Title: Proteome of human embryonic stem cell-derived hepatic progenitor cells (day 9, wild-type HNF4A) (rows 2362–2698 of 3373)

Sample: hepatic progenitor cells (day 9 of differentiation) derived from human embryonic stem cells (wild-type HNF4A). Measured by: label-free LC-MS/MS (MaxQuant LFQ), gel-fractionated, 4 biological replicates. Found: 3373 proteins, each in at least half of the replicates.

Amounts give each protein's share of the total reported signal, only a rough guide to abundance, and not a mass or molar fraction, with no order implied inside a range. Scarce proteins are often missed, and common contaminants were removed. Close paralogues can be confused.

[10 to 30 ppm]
ABCF3, ATP-binding cassette sub-family F member 3
ABHD16A, Phosphatidylserine lipase ABHD16A
ABI1, Abl interactor 1
ACIN1, Apoptotic chromatin condensation inducer in the nucleus
ACOX2, Peroxisomal acyl-coenzyme A oxidase 2
ACSF2, Medium-chain acyl-CoA ligase ACSF2, mitochondrial
ACYP1, Acylphosphatase-1
ADAR, Double-stranded RNA-specific adenosine deaminase
ADNP, Activity-dependent neuroprotector homeobox protein
AK6, Adenylate kinase isoenzyme 6
ALG1, Chitobiosyldiphosphodolichol beta-mannosyltransferase
AP1S1, AP-1 complex subunit sigma-1A
AP2A2, AP-2 complex subunit alpha-2
ARFGAP1, ADP-ribosylation factor GTPase-activating protein 1
ARHGAP17, Rho GTPase-activating protein 17
ARHGEF10, Rho guanine nucleotide exchange factor 10
ARID3B, AT-rich interactive domain-containing protein 3B
ASCC3, Activating signal cointegrator 1 complex subunit 3
ASF1A, Histone chaperone ASF1A
ASPSCR1, Tether containing UBX domain for GLUT4
ASS1, Argininosuccinate synthase
ATF7IP, Activating transcription factor 7-interacting protein 1
ATG3, Ubiquitin-like-conjugating enzyme ATG3
ATP11C, Phospholipid-transporting ATPase IG
ATP6V1H, V-type proton ATPase subunit H
AUH, Methylglutaconyl-CoA hydratase, mitochondrial
BCAT1, Branched-chain-amino-acid aminotransferase, cytosolic
BCKDHA, 2-oxoisovalerate dehydrogenase subunit alpha, mitochondrial
BCL2L1, Bcl-2-like protein 1
BCLAF1, Bcl-2-associated transcription factor 1
BET1, BET1 homolog
BLOC1S1, Biogenesis of lysosome-related organelles complex 1 subunit 1
BLVRA, Biliverdin reductase A
BRCC3, Lys-63-specific deubiquitinase BRCC36
BTAF1, TATA-binding protein-associated factor 172
CARS2, Probable cysteine--tRNA ligase, mitochondrial
CAST, Calpastatin
CCDC50, Coiled-coil domain-containing protein 50
CDC42EP4, Cdc42 effector protein 4
CDK5, Cyclin-dependent kinase 5
CHKA, Choline kinase alpha
CHMP2A, Charged multivesicular body protein 2a
CHMP4B, Charged multivesicular body protein 4b
CHMP5, Charged multivesicular body protein 5
CIAO2A, Cytosolic iron-sulfur assembly component 2A
CLCC1, Chloride channel CLIC-like protein 1
CLCN3, H(+)/Cl(-) exchange transporter 3
CLN3, Battenin
CLPTM1L, Lipid scramblase CLPTM1L
CLPX, ATP-dependent clpX-like chaperone, mitochondrial
CMAS, N-acylneuraminate cytidylyltransferase
CMC1, COX assembly mitochondrial protein homolog
CNOT7, CCR4-NOT transcription complex subunit 7
CNPY3, Protein canopy homolog 3
COG3, Conserved oligomeric Golgi complex subunit 3
COG5, Conserved oligomeric Golgi complex subunit 5
COL6A1, Collagen alpha-1(VI) chain
COMMD2, COMM domain-containing protein 2
COQ7, NADPH-dependent 3-demethoxyubiquinone 3-hydroxylase, mitochondrial
COQ9, Ubiquinone biosynthesis protein COQ9, mitochondrial
CPSF6, Cleavage and polyadenylation specificity factor subunit 6
CSNK1A1, Casein kinase I isoform alpha
CSNK2B, Casein kinase II subunit beta
CTNNBL1, Beta-catenin-like protein 1
CUL5, Cullin-5
DDC, Aromatic-L-amino-acid decarboxylase
DEGS1, Sphingolipid delta(4)-desaturase DES1
DESI1, Desumoylating isopeptidase 1
DHRS7B, Dehydrogenase/reductase SDR family member 7B
DHTKD1, 2-oxoadipate dehydrogenase complex component E1
DIS3, Exosome complex exonuclease RRP44
DNAJC10, DnaJ homolog subfamily C member 10
DNAJC7, DnaJ homolog subfamily C member 7
DOP1B, Protein DOP1B
DPEP1, Dipeptidase 1
DPP7, Dipeptidyl peptidase 2
DSP, Desmoplakin
DST, Dystonin
DUT, Deoxyuridine 5'-triphosphate nucleotidohydrolase, mitochondrial
DYNC2H1, Cytoplasmic dynein 2 heavy chain 1
DYNLL1, Dynein light chain 1, cytoplasmic
EFHD1, EF-hand domain-containing protein D1
EHD4, EH domain-containing protein 4
EIF1AD, Probable RNA-binding protein EIF1AD
EIF2B2, Translation initiation factor eIF2B subunit beta
EIF2B3, Translation initiation factor eIF2B subunit gamma
EIF2B4, Translation initiation factor eIF2B subunit delta
EMC7, Endoplasmic reticulum membrane protein complex subunit 7
EPM2AIP1, EPM2A-interacting protein 1
ERBB2, Receptor tyrosine-protein kinase erbB-2
ESYT2, Extended synaptotagmin-2
ETFDH, Electron transfer flavoprotein-ubiquinone oxidoreductase, mitochondrial
EXOC4, Exocyst complex component 4
EXOC5, Exocyst complex component 5
EXOC6B, Exocyst complex component 6B
EXOC8, Exocyst complex component 8
EXOSC3, Exosome complex component RRP40
EXOSC7, Exosome complex component RRP42
FAM118B, Protein FAM118B
FAM136A, Protein FAM136A
FAM241B, Protein FAM241B
FBLN1, Fibulin-1
FKBP8, Peptidyl-prolyl cis-trans isomerase FKBP8
FLYWCH2, FLYWCH family member 2
FMC1, Protein FMC1 homolog
FN3K, Fructosamine-3-kinase
FNDC3A, Fibronectin type-III domain-containing protein 3A
FNTA, Protein farnesyltransferase/geranylgeranyltransferase type-1 subunit alpha
FUCA1, Tissue alpha-L-fucosidase
GALNT2, Polypeptide N-acetylgalactosaminyltransferase 2
GBE1, 1,4-alpha-glucan-branching enzyme
GIGYF2, GRB10-interacting GYF protein 2
GMPR2, GMP reductase 2
GNG12, Guanine nucleotide-binding protein G(I)/G(S)/G(O) subunit gamma-12
GNPAT, Dihydroxyacetone phosphate acyltransferase
GOLGA7, Golgin subfamily A member 7
GOPC, Golgi-associated PDZ and coiled-coil motif-containing protein
GPN1, GPN-loop GTPase 1
GPRC5B, G-protein coupled receptor family C group 5 member B
GSTM1, Glutathione S-transferase Mu 1
GTF2F1, General transcription factor IIF subunit 1
GTF2I, General transcription factor II-I
H1-0, Histone H1.0
H1-10, Histone H1.10
HACL1, 2-hydroxyacyl-CoA lyase 1
HDAC6, Protein deacetylase HDAC6
HEATR6, HEAT repeat-containing protein 6
HIF1AN, Hypoxia-inducible factor 1-alpha inhibitor
HIP1R, Huntingtin-interacting protein 1-related protein
HLA-C, HLA class I histocompatibility antigen, C alpha chain
HNRNPDL, Heterogeneous nuclear ribonucleoprotein D-like
HOOK1, Protein Hook homolog 1
HPF1, Histone PARylation factor 1
HPGD, 15-hydroxyprostaglandin dehydrogenase [NAD(+)]
HS1BP3, HCLS1-binding protein 3
HSPBP1, Hsp70-binding protein 1
IAH1, Isoamyl acetate-hydrolyzing esterase 1 homolog
IDH3G, Isocitrate dehydrogenase [NAD] subunit gamma, mitochondrial
IDUA, Alpha-L-iduronidase
IKBIP, Inhibitor of nuclear factor kappa-B kinase-interacting protein
ILK, Scaffold protein ILK
ILKAP, Integrin-linked kinase-associated serine/threonine phosphatase 2C
INPP5F, Phosphatidylinositide phosphatase SAC2
INTS3, Integrator complex subunit 3
ITGB5, Integrin beta-5
IWS1, Protein IWS1 homolog
KIAA0319L, Dyslexia-associated protein KIAA0319-like protein
KIF1A, Kinesin-like protein KIF1A
KIF21A, Kinesin-like protein KIF21A
KIFBP, KIF-binding protein
KLC1, Kinesin light chain 1
KPNA6, Importin subunit alpha-7
KRAS, GTPase KRas
KRT7, Keratin, type II cytoskeletal 7
LACTB2, Endoribonuclease LACTB2
LCMT1, Leucine carboxyl methyltransferase 1
LDAH, Lipid droplet-associated hydrolase
LHPP, Phospholysine phosphohistidine inorganic pyrophosphate phosphatase
LMAN2L, VIP36-like protein
LPP, Lipoma-preferred partner
LRRC40, Leucine-rich repeat-containing protein 40
MAD2L1, Mitotic spindle assembly checkpoint protein MAD2A
MAGT1, Dolichyl-diphosphooligosaccharide--protein glycosyltransferase subunit MAGT1
MAIP1, m-AAA protease-interacting protein 1, mitochondrial
MAP1LC3B/MAP1LC3B2, Microtubule-associated protein 1 light chain 3 beta
MCC, Colorectal mutant cancer protein
MCM7, DNA replication licensing factor MCM7
MERTK, Tyrosine-protein kinase Mer
METAP1, Methionine aminopeptidase 1
METTL26, Methyltransferase-like 26
MGAT1, Alpha-1,3-mannosyl-glycoprotein 2-beta-N-acetylglucosaminyltransferase
MMAA, Methylmalonic aciduria type A protein, mitochondrial
MMS19, MMS19 nucleotide excision repair protein homolog
MOB4, MOB-like protein phocein
MPP1, 55 kDa erythrocyte membrane protein
MPZL1, Myelin protein zero-like protein 1
MRE11, Double-strand break repair protein MRE11
MRPL28, Large ribosomal subunit protein bL28m
MRPL3, Large ribosomal subunit protein uL3m
MRPL34, Large ribosomal subunit protein bL34m
MRPL38, Large ribosomal subunit protein mL38
MRPS11, Small ribosomal subunit protein uS11m
MRPS15, Small ribosomal subunit protein uS15m
MRPS18B, Small ribosomal subunit protein mS40
MRPS24, Small ribosomal subunit protein uS3m
MRPS30, Large ribosomal subunit protein mL65
MRRF, Ribosome-recycling factor, mitochondrial
MTDH, Protein LYRIC
MTG1, Mitochondrial ribosome-associated GTPase 1
MTRES1, Mitochondrial transcription rescue factor 1
MYL12A/MYL12B, Myosin regulatory light chain 12A
NCOR1, Nuclear receptor corepressor 1
NDUFB11, NADH dehydrogenase [ubiquinone] 1 beta subcomplex subunit 11, mitochondrial
NDUFC2/NDUFC2-KCTD14, NADH dehydrogenase [ubiquinone] 1 subunit C2
NDUFV1, NADH dehydrogenase [ubiquinone] flavoprotein 1, mitochondrial
NELFA, Negative elongation factor A
NEMF, Ribosome quality control complex subunit NEMF
NES, Nestin
NIBAN2, Protein Niban 2
NRM, Nurim
NTMT1, N-terminal Xaa-Pro-Lys N-methyltransferase 1
NUBP1, Cytosolic Fe-S cluster assembly factor NUBP1
NUP58, Nucleoporin p58/p45
OGT, UDP-N-acetylglucosamine--peptide N-acetylglucosaminyltransferase 110 kDa subunit
OSBPL9, Oxysterol-binding protein-related protein 9
OTULIN, Ubiquitin thioesterase otulin
OXSR1, Serine/threonine-protein kinase OSR1
P3H2, Prolyl 3-hydroxylase 2
PACS1, Phosphofurin acidic cluster sorting protein 1
PALD1, Paladin
PAXX, Protein PAXX
PDCD4, Programmed cell death protein 4
PDE6D, Retinal rod rhodopsin-sensitive cGMP 3',5'-cyclic phosphodiesterase subunit delta
PDIA5, Protein disulfide-isomerase A5
PDPR, Pyruvate dehydrogenase phosphatase regulatory subunit, mitochondrial
PEF1, Peflin
PEX16, Peroxisomal membrane protein PEX16
PFKFB4, 6-phosphofructo-2-kinase/fructose-2,6-bisphosphatase 4
PGM2L1, Glucose 1,6-bisphosphate synthase
PHKG2, Phosphorylase b kinase gamma catalytic chain, liver/testis isoform
PI4K2A, Phosphatidylinositol 4-kinase type 2-alpha
PIP4K2C, Phosphatidylinositol 5-phosphate 4-kinase type-2 gamma
PKP2, Plakophilin-2
PLD2, Phospholipase D2
PLXNB1, Plexin-B1
POGZ, Pogo transposable element with ZNF domain
POLD1, DNA polymerase delta catalytic subunit
POLR3A, DNA-directed RNA polymerase III subunit RPC1
PPFIBP2, Liprin-beta-2
PPP2R5D, Serine/threonine-protein phosphatase 2A 56 kDa regulatory subunit delta isoform
PRKCI, Protein kinase C iota type
PRPF4, U4/U6 small nuclear ribonucleoprotein Prp4
PRPF40A, Pre-mRNA-processing factor 40 homolog A
PSMG2, Proteasome assembly chaperone 2
PTER, N-acetyltaurine hydrolase
PTPN1, Tyrosine-protein phosphatase non-receptor type 1
PTPN11, Tyrosine-protein phosphatase non-receptor type 11
PURA, Transcriptional activator protein Pur-alpha
PUS1, Pseudouridylate synthase 1 homolog
PXMP2, Peroxisomal membrane protein 2
PXN, Paxillin
PYCR2, Pyrroline-5-carboxylate reductase 2
QTRT1, Queuine tRNA-ribosyltransferase catalytic subunit 1
RAB17, Ras-related protein Rab-17
RAB23, Ras-related protein Rab-23
RAB31, Ras-related protein Rab-31
RAB8B, Ras-related protein Rab-8B
RABGAP1, Rab GTPase-activating protein 1
RAC3, Ras-related C3 botulinum toxin substrate 3
RBPMS, RNA-binding protein with multiple splicing
RDH13, Retinol dehydrogenase 13
RECQL, ATP-dependent DNA helicase Q1
RFT1, Man(5)GlcNAc(2)-PP-dolichol translocation protein RFT1
RIC8A, Chaperone Ric-8A
RMDN1, Regulator of microtubule dynamics protein 1
RPP30, Ribonuclease P protein subunit p30
RPS27L, Ribosomal protein eS27-like
RRM1, Ribonucleoside-diphosphate reductase large subunit
RRM2B, Ribonucleoside-diphosphate reductase subunit M2 B
RTCA, RNA 3'-terminal phosphate cyclase
RTF1, RNA polymerase-associated protein RTF1 homolog
RTL8C/RTL8B, Retrotransposon Gag-like protein 8C
RUFY3, Protein RUFY3
RWDD4, RWD domain-containing protein 4
SCARB1, Scavenger receptor class B member 1
SDF4, 45 kDa calcium-binding protein
SELENOK, Selenoprotein K
SEPTIN6, Septin-6
SGPP1, Sphingosine-1-phosphate phosphatase 1
SH3GLB2, Endophilin-B2
SHARPIN, Sharpin
SHMT1, Serine hydroxymethyltransferase, cytosolic
SIGMAR1, Sigma non-opioid intracellular receptor 1
SLC29A3, Equilibrative nucleoside transporter 3
SLC2A5, Solute carrier family 2, facilitated glucose transporter member 5
SLC30A6, Zinc transporter 6
SLC33A1, Acetyl-coenzyme A transporter 1
SLC38A7, Sodium-coupled neutral amino acid transporter 7
SLC43A2, Large neutral amino acids transporter small subunit 4
SMAP, Small acidic protein
SMARCD1, SWI/SNF-related matrix-associated actin-dependent regulator of chromatin subfamily D member 1
SMIM20, Small integral membrane protein 20
SNAP29, Synaptosomal-associated protein 29
SNCA, Alpha-synuclein
SNRNP40, U5 small nuclear ribonucleoprotein 40 kDa protein
SNTB1, Beta-1-syntrophin
SNX4, Sorting nexin-4
SPATS2L, SPATS2-like protein
SPCS3, Signal peptidase complex subunit 3
SPINT1, Kunitz-type protease inhibitor 1
SRA1, Steroid receptor RNA activator 1
SRP19, Signal recognition particle 19 kDa protein
SRP68, Signal recognition particle subunit SRP68
STAG2, Cohesin subunit SA-2
STAM, Signal transducing adapter molecule 1
STARD3NL, STARD3 N-terminal-like protein
SULT1A1/SULT1A2, Sulfotransferase 1A1
SUMO1, Small ubiquitin-related modifier 1
SURF1, Surfeit locus protein 1
TACO1, Translational activator of cytochrome c oxidase 1
TES, Testin
TGOLN2, Trans-Golgi network integral membrane protein 2
THYN1, Thymocyte nuclear protein 1
TIA1, Cytotoxic granule associated RNA binding protein TIA1
TIMM22, Mitochondrial import inner membrane translocase subunit Tim22
TIMM8B, Mitochondrial import inner membrane translocase subunit Tim8 B
TIMM9, Mitochondrial import inner membrane translocase subunit Tim9
TLE3, Transducin-like enhancer protein 3
TLE5, TLE family member 5
TM7SF2, Delta(14)-sterol reductase TM7SF2
TMED1, Transmembrane emp24 domain-containing protein 1
TMEM192, Transmembrane protein 192
TMEM30A, Cell cycle control protein 50A
TMEM41A, Transmembrane protein 41A
TMOD3, Tropomodulin-3
TPMT, Thiopurine S-methyltransferase
TRAPPC1, Trafficking protein particle complex subunit 1
TSFM, Elongation factor Ts, mitochondrial
TSTD1, Thiosulfate:glutathione sulfurtransferase
TTC19, Tetratricopeptide repeat protein 19, mitochondrial
TTC38, Tetratricopeptide repeat protein 38
U2SURP, U2 snRNP-associated SURP motif-containing protein
UBA5, Ubiquitin-like modifier-activating enzyme 5
UBL7, Ubiquitin-like protein 7
UBR1, E3 ubiquitin-protein ligase UBR1
UQCC2, Ubiquinol-cytochrome c reductase complex assembly factor 2
UQCR10, Cytochrome b-c1 complex subunit 9
USP25, Ubiquitin carboxyl-terminal hydrolase 25
VAMP7, Vesicle-associated membrane protein 7
VMA12, Vacuolar ATPase assembly protein VMA12
VPS36, Vacuolar protein-sorting-associated protein 36
WASF2, Actin-binding protein WASF2
WDR73, Integrator complex assembly factor WDR73
WTAP, Pre-mRNA-splicing regulator WTAP
YBX3, Y-box-binding protein 3
ZC3H4, Zinc finger CCCH domain-containing protein 4
ZDHHC5, Palmitoyltransferase ZDHHC5